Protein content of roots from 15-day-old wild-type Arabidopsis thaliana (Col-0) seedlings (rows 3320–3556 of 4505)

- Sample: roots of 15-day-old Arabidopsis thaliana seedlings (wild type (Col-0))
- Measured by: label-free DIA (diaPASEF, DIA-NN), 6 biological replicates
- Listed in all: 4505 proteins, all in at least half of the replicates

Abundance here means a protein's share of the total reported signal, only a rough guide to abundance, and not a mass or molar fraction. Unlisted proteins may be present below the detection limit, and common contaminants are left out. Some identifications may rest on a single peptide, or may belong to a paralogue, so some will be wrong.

gene	name	amount (ppm)
VPS60-1	Vacuolar protein sorting-associated protein 60.1	27
DIR7	Dirigent protein 7	27
GSTF4	Glutathione S-transferase F4	27
UGT71D1	UDP-glycosyltransferase 71D1	27
BRN1	RNA-binding protein BRN1	27
FTSH5	ATP-dependent zinc metalloprotease FTSH 5, chloroplastic	27
CLPS3	Protein CLP1 homolog	27
NRPA2	DNA-directed RNA polymerase I subunit 2	27
IQD29	Protein IQ-DOMAIN 29	27
FC1	Ferrochelatase-1, chloroplastic/mitochondrial	27
RPS2	Small ribosomal subunit protein uS2m	27
GCS1	Mannosyl-oligosaccharide glucosidase GCS1	27
PIP	Proline iminopeptidase	27
EBP2	Probable rRNA-processing protein EBP2 homolog	27
FKBP42	Peptidyl-prolyl cis-trans isomerase FKBP42	27
GT7	Putative glycosyltransferase 7	27
THF1	Protein THYLAKOID FORMATION 1, chloroplastic	27
RH21	DEAD-box ATP-dependent RNA helicase 21	27
AK2	Aspartokinase 2, chloroplastic	27
ABCB25	ABC transporter B family member 25, mitochondrial	27
CYP23	Peptidyl-prolyl cis-trans isomerase CYP23	27
SCD1	DENN domain and WD repeat-containing protein SCD1	27
VLN5	Villin-5	27
CID10	Polyadenylate-binding protein-interacting protein 10	27
At1g62600	Flavin-containing monooxygenase FMO GS-OX-like 4	27
KIN13B	Kinesin-like protein KIN-13B	27
rpoC2	DNA-directed RNA polymerase subunit beta''	27
AAAS	Aladin	27
CASP2	Casparian strip membrane protein 2	27
TOPP8	Serine/threonine-protein phosphatase PP1 isozyme 8	27
SBT6.1	Subtilisin-like protease SBT6.1	27
CAMTA2	Calmodulin-binding transcription activator 2	27
XTH19	Xyloglucan endotransglucosylase/hydrolase protein 19	27
NSH3	Nucleoside hydrolase 3	27
HMGA	HMG-Y-related protein A	27
PAE12	Pectin acetylesterase 12	27
At4g22235	Defensin-like protein 95	27
ECI3	Enoyl-CoA delta isomerase 3	27
QQT2	GPN-loop GTPase QQT2	27
SBT2.3/SBT2.1	Subtilisin-like protease SBT2.3	27
GSTF6	Glutathione S-transferase F6	27
TNO1	Trans-Golgi network-localized SYP41-interacting protein 1	27
BSL3	Serine/threonine-protein phosphatase BSL3	27
At1g64760	Glucan endo-1,3-beta-glucosidase 8	27
MEB1	Membrane protein of ER body 1	26
SEC23A	Protein transport protein SEC23 A	26
KIN11	SNF1-related protein kinase catalytic subunit alpha KIN11	26
PSBO1	Oxygen-evolving enhancer protein 1-1, chloroplastic	26
At5g25630	Pentatricopeptide repeat-containing protein At5g25630	26
RABF2A	Ras-related protein RABF2a	26
BIP3	Heat shock 70 kDa protein BIP3	26
ACD11	Accelerated cell death 11	26
AAE13	Malonate--CoA ligase	26
MIRO2	Mitochondrial Rho GTPase 2	26
MES1	Methylesterase 1	26
HRD3A	ERAD-associated E3 ubiquitin-protein ligase component HRD3A	26
SEC1B	Protein transport Sec1b	26
At2g25830	Probable transcriptional regulatory protein At2g25830	26
DHNAT1	1,4-dihydroxy-2-naphthoyl-CoA thioesterase 1	26
CAD9	Probable cinnamyl alcohol dehydrogenase 9	26
PNG1	Peptide-N(4)-(N-acetyl-beta-glucosaminyl)asparagine amidase	26
PRS1	Ribose-phosphate pyrophosphokinase 1, chloroplastic	26
VQ1	VQ motif-containing protein 1	26
FBA2	Fructose-bisphosphate aldolase 2, chloroplastic	26
PRP31	U4/U6 small nuclear ribonucleoprotein Prp31 homolog	26
CKL3	Casein kinase 1-like protein 3	26
At5g22620	Probable 2-carboxy-D-arabinitol-1-phosphatase	26
DEK3	DEK domain-containing chromatin-associated protein 3	26
At4g25220	Putative glycerol-3-phosphate transporter 2	26
HAG3	Elongator complex protein 3	26
ANN6	Annexin D6	26
TIR	Toll/interleukin-1 receptor-like protein	26
At4g23590	Probable aminotransferase TAT4	26
PUX1	Plant UBX domain-containing protein 1	26
THA2	Probable low-specificity L-threonine aldolase 2	26
PLDBETA1	Phospholipase D beta 1	26
RFC1	Replication factor C subunit 1	26
PPOX1	Pyridoxine/pyridoxamine 5'-phosphate oxidase 1, chloroplastic	26
PER61	Probable peroxidase 61	26
PER71	Peroxidase 71	26
CML26	Probable calcium-binding protein CML26	26
PAD4	Lipase-like PAD4	26
GGT1	Glutathione hydrolase 1	25
CPK4	Calcium-dependent protein kinase 4	25
NLP2	Deaminated glutathione amidase, chloroplastic/cytosolic	25
UEV1A	Ubiquitin-conjugating enzyme E2 variant 1A	25
At5g64500	Probable sphingolipid transporter spinster homolog 2	25
NUP93B	Nuclear pore complex protein NUP93B	25
CPSF100	Cleavage and polyadenylation specificity factor subunit 2	25
CHLP	Geranylgeranyl diphosphate reductase, chloroplastic	25
ISPF	2-C-methyl-D-erythritol 2,4-cyclodiphosphate synthase, chloroplastic	25
At4g00040	Type III polyketide synthase C	25
GAUT9	Probable galacturonosyltransferase 9	25
LTP8	Non-specific lipid-transfer protein 8	25
CP31B	RNA-binding protein CP31B, chloroplastic	25
At4g15545	Uncharacterized protein At4g15545	25
ABCB5	ABC transporter B family member 5	25
SCPL35	Serine carboxypeptidase-like 35	25
At3g15590	Pentatricopeptide repeat-containing protein At3g15590, mitochondrial	25
At4g34215	Probable carbohydrate esterase At4g34215	25
CSN6B	COP9 signalosome complex subunit 6b	25
IGMT3/IGMT2	Indole glucosinolate O-methyltransferase 3	25
PELPK1	Protein PELPK1	25
PAT24	Protein S-acyltransferase 24	25
UGE2	UDP-glucose 4-epimerase 2	25
DGK5	Diacylglycerol kinase 5	25
ELD1	Glycosyltransferase-like KOBITO 1	25
UBC18	Probable ubiquitin-conjugating enzyme E2 18	25
ycf2-A	Protein Ycf2	25
ABCI7	Protein ABCI7, chloroplastic	25
RUB2/RUB1	Ubiquitin-NEDD8-like protein RUB2	25
PME44	Probable pectinesterase/pectinesterase inhibitor 44	25
APY3	Probable apyrase 3	25
LSM2	Sm-like protein LSM2	25
CSLD6	Putative cellulose synthase-like protein D6	25
MSRA5	Peptide methionine sulfoxide reductase A5	25
DJA6	Chaperone protein dnaJ A6, chloroplastic	25
PPRD2	Polyprenal reductase 2	25
SEC5B	Exocyst complex component SEC5B	25
ERDJ2A	DnaJ protein ERDJ2A	25
VPS33	Vacuolar protein-sorting-associated protein 33 homolog	25
rps18	Small ribosomal subunit protein bS18c	25
SYP61	Syntaxin-61	25
HDA15	Histone deacetylase 15	25
CCR4-1	Carbon catabolite repressor protein 4 homolog 1	25
RFS1	Probable galactinol--sucrose galactosyltransferase 1	25
GLP1	Germin-like protein subfamily T member 1	25
RMD5	Protein RMD5 homolog	25
UXS6	UDP-glucuronic acid decarboxylase 6	25
GRF11	14-3-3-like protein GF14 omicron	25
RTM2	Inactive protein RESTRICTED TEV MOVEMENT 2	25
RIBA2	Monofunctional riboflavin biosynthesis protein RIBA 2, chloroplastic	25
TED7	Protein TRACHEARY ELEMENT DIFFERENTIATION-RELATED 7	24
NUP160	Nuclear pore complex protein NUP160	24
TRPA1	Tryptophan synthase alpha chain	24
At3g53100	GDSL esterase/lipase At3g53100	24
PDIL5-4	Protein disulfide-isomerase 5-4	24
QSOX1	Sulfhydryl oxidase 1	24
PAP8	Purple acid phosphatase 8	24
PER26	Probable peroxidase 26	24
rps7-A	Small ribosomal subunit protein uS7cz/uS7cy	24
CM2	Chorismate mutase 2	24
HRD1B	ERAD-associated E3 ubiquitin-protein ligase HRD1B	24
IMPA3	Importin subunit alpha-3	24
CALS10	Callose synthase 10	24
AHA4	ATPase 4, plasma membrane-type	24
BZIP16	bZIP transcription factor 16	24
NRPB7	DNA-directed RNA polymerase II subunit 7	24
PSBP1	Oxygen-evolving enhancer protein 2-1, chloroplastic	24
PP16-1	16 kDa phloem protein 1	24
RH24	DEAD-box ATP-dependent RNA helicase 24	24
AED3	Aspartyl protease AED3	24
CYS4	Cysteine proteinase inhibitor 4	24
RLK902	Probable inactive receptor kinase RLK902	24
JAL9	Jacalin-related lectin 9	24
MIP2	MAG2-interacting protein 2	24
PETs	Polyprotein of EF-Ts, chloroplastic	24
EML	Embryogenesis-like protein	24
PGL4	Probable 6-phosphogluconolactonase 4	24
BGAL3	Beta-galactosidase 3	24
WDR26	WD repeat-containing protein 26 homolog	24
BOLA1	Protein BOLA1, chloroplastic	24
ARD4	Acireductone dioxygenase 4	24
CM1	Chorismate mutase 1, chloroplastic	24
SYP32	Syntaxin-32	24
SMU2	Suppressor of mec-8 and unc-52 protein homolog 2	24
JOX2	Jasmonate-induced oxygenase 2	24
VPS41	Vacuolar protein sorting-associated protein 41 homolog	24
LPEAT1	Lysophospholipid acyltransferase LPEAT1	24
B3GALT12	Probable beta-1,3-galactosyltransferase 12	24
PHF1	SEC12-like protein 1	24
At4g20820	Berberine bridge enzyme-like 18	24
MES9	Methylesterase 9	24
WIT1	WPP domain-interacting tail-anchored protein 1	24
OSCA1.2	Hyperosmolality-gated Ca2+ permeable channel 1.2	24
KDSB	3-deoxy-manno-octulosonate cytidylyltransferase, mitochondrial	24
BGAL10	Beta-galactosidase 10	24
At4g30140	GDSL esterase/lipase At4g30140	24
STY8	Serine/threonine-protein kinase STY8	24
ADH1	Alcohol dehydrogenase class-P	24
ASA2	Anthranilate synthase alpha subunit 2, chloroplastic	24
rps5	Small ribosomal subunit protein uS5c	24
POT13	Potassium transporter 13	24
RH35	DEAD-box ATP-dependent RNA helicase 35	24
HIPP39	Heavy metal-associated isoprenylated plant protein 39	24
TAP46	PP2A regulatory subunit TAP46	24
VAD1	Protein VASCULAR ASSOCIATED DEATH 1, chloroplastic	24
VPS35B	Vacuolar protein sorting-associated protein 35B	24
GB1	Guanine nucleotide-binding protein subunit beta	23
TGD2	Protein TRIGALACTOSYLDIACYLGLYCEROL 2, chloroplastic	23
At4g20390	CASP-like protein 1B2	23
SPHK1/SPHK2	Sphingosine kinase 1	23
AN	C-terminal binding protein AN	23
ABCB27	ABC transporter B family member 27	23
At3g05190	Branched-chain-amino-acid aminotransferase-like protein 1	23
URE	Urease	23
CGR3	Probable pectin methylesterase CGR3	23
petC	Cytochrome b6-f complex iron-sulfur subunit, chloroplastic	23
SUS3	Sucrose synthase 3	23
SCPL25	Serine carboxypeptidase-like 25	23
PUB13	U-box domain-containing protein 13	23
APUM24	Pumilio homolog 24	23
TIM22-2	Chloroplastic import inner membrane translocase subunit TIM22-2	23
LPP1	Lipid phosphate phosphatase 1	23
ADG2	Glucose-1-phosphate adenylyltransferase large subunit 1, chloroplastic	23
UBC16	Probable ubiquitin-conjugating enzyme E2 16	23
ABCB19	ABC transporter B family member 19	23
SAC5	Phosphoinositide phosphatase SAC5	23
BSK8	Serine/threonine-protein kinase BSK8	23
ATG8A	Autophagy-related protein 8a	23
rps8	Small ribosomal subunit protein uS8c	23
GDPDL4	Glycerophosphodiester phosphodiesterase GDPDL4	23
SURF1	Surfeit locus protein 1	23
ALA10	Phospholipid-transporting ATPase 10	23
At1g10490	RNA cytidine acetyltransferase 1	23
YLS8	Thioredoxin-like protein YLS8	23
EMB1187	Probable ethanolamine kinase	23
RPL24C	Probable ribosome biogenesis protein RLP24	23
WPP1	WPP domain-containing protein 1	23
MNS1	Mannosyl-oligosaccharide 1,2-alpha-mannosidase MNS1	23
CXE20	Carboxylesterase 20	23
ELC	Protein ELC	23
NIC1	Nicotinamidase 1	23
CKL10	Casein kinase 1-like protein 10	23
CBC2	Serine/threonine-protein kinase 52	23
IQD14	Protein IQ-DOMAIN 14	23
At2g34300	Probable methyltransferase PMT25	23
At5g49770	Probable leucine-rich repeat receptor-like protein kinase At5g49770	23
CKA3	Casein kinase II subunit alpha-3	23
GN	ARF guanine-nucleotide exchange factor GNOM	23
PAGR	Protein PECTIC ARABINOGALACTAN SYNTHESIS-RELATED	23
TON1B	Protein TONNEAU 1b	22
At1g12200	Flavin-containing monooxygenase FMO GS-OX-like 2	22
PPCS1	Phosphopantothenate--cysteine ligase 1	22
PRP40A	Pre-mRNA-processing protein 40A	22
VTE1	Tocopherol cyclase, chloroplastic	22
FKFBP	6-phosphofructo-2-kinase/fructose-2,6-bisphosphatase	22